**Kcnj11 (ATP-sensitive inward rectifier potassium channel 11) in Mus musculus**

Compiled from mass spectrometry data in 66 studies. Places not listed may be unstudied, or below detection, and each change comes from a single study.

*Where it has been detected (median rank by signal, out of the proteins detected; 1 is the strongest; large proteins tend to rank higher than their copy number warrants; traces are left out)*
• gastrocnemius muscle — #1500 of 3800 (4 studies, 1100 to 1500)
• skeletal muscle — #1500 of 3600 (9 studies, middle half 1300 to 1700)
• cardiomyocytes — #1600 of 3900 (2 studies, 1100 to 2100)
• tibialis anterior muscle — #1300 of 2500 (2 studies, 800 to 1700)
• left ventricle — #2100 of 4800 (5 studies, 1300 to 3300)
• right ventricle — #2100 of 4900 (3 studies, 2000 to 2900)
• heart left ventricle — #2200 of 5100 (2 studies, 2000 to 2400)
• heart infarct border zone — #1800 of 2900 (1 study)
• heart — #2300 of 4500 (16 studies, middle half 1900 to 2800)
• soleus muscle — #2500 of 5000 (3 studies, 2400 to 2700)
• muscle — #2100 of 3500 (1 study)
• right atrium — #2700 of 5500 (2 studies, 2100 to 3300)
• left atrium — #2900 of 5300 (2 studies, 2200 to 3500)
• pancreatic islets — #4000 of 8400 (3 studies, 3000 to 4400)
• dentate gyrus — #3200 of 4700 (1 study)
• hippocampus — #3600 of 6000 (5 studies, 3400 to 4800)
• cortex — #4200 of 6700 (1 study)
• diaphragm — #4000 of 6100 (1 study)
• MIN6 cells — #5000 of 8300 (1 study)
• brain — #4800 of 7600 (8 studies, middle half 4700 to 5200)
• thalamus — #5200 of 8800 (1 study)
• cerebral cortex — #4900 of 7800 (2 studies, 4100 to 5700)
• striatum — #5100 of 7800 (1 study)

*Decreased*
• COX10 knockout vs wild type, in gastrocnemius muscle of adult male mice: 2.3-fold (n=3)
• heterozygous Chchd10 mutant knock-in vs wild type, in heart tissue of mice: 1.5-fold (n=4)
• AAV wild-type Rbm20 vs PBS, in wild-type mice, in hearts of mice: 1.5-fold (n=4)
• Rbm20-R636Q homozygous (DCM) vs wild type, both given PBS, in hearts of mice: 1.6-fold (n=4)
• Rbm20 P635L knock-in vs wild type, in NP-40 soluble fraction of left ventricles of 14-17 week old mice: 1.7-fold (n=6)
• Rbm20 R636Q knock-in vs wild type, in NP-40 soluble fraction of left ventricles of 14-17 week old mice: 1.4-fold (n=6)
• Pkp2 conditional knockout vs control, in right ventricle of mice: 2.2-fold (n=5)
• high-fat diet, L-NAME and chronic hypoxia vs standard chow diet, in right ventricle of adult mice: 1.7-fold (n=4)
• chronic hypoxia added to high-fat diet and L-NAME vs high-fat diet and L-NAME alone, in right ventricle of adult mice: 1.8-fold (n=5)

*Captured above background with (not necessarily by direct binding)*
• light irradiation (100 mA) vs no light, in biotin-labeled proteins enriched from mouse cerebellum after in vivo photo-proximity labeling with GRID2 nanobody Nb381-DBF and labeling reagent 3 (Hyd-PEG4-dBt): 2.1-fold (n=2)